## ackA (Acetate kinase) in Bacillus subtilis

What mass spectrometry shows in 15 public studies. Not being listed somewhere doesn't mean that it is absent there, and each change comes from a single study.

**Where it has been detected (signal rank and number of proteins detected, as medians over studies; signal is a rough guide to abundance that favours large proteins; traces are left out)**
• pellicle biofilm; no. 50 of 2500 (1 study)
• cultured cells; no. 71 of 1600 (9 studies, middle half 48 to 150)
• spores; no. 84 of 1500 (2 studies, 77 to 92)
• spores and germinating cells; no. 120 of 1500 (1 study)

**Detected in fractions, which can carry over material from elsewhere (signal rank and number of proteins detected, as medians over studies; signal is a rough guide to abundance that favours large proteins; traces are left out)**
• cultured cells, cytosol; no. 100 of 930 (2 studies, 94 to 110)
• cultured cells, soluble fraction; no. 180 of 1700 (1 study)

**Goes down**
• Bacillus subtilis PY79 wild-type cells | 3% ethanol (60 min) vs untreated | 1.6× (n=3)
• Bacillus subtilis PY79 cells with clean deletion of rsbRA-rsbS and all other stressosome components | 3% ethanol (60 min) vs untreated, in stressosome deletion strain | 1.7× (n=3)
• Bacillus subtilis PY79 cells with stop codons in rsbRA and rsbS and deletion of other stressosome components | 3% ethanol (60 min) vs untreated, in rsbRA/rsbS stop-codon strain | 1.6× (n=3)
• Bacillus subtilis 168 cells grown in LB | transition phase vs late exponential phase, wild type | 1.6× (n=4)
• pellicle biofilm of Bacillus subtilis NCIB 3610 | 20 h vs 8 h of biofilm growth | 1.8× (n=3)
• pellicle biofilm of Bacillus subtilis NCIB 3610 | 32 h vs 8 h of biofilm growth | 2.2× (n=3)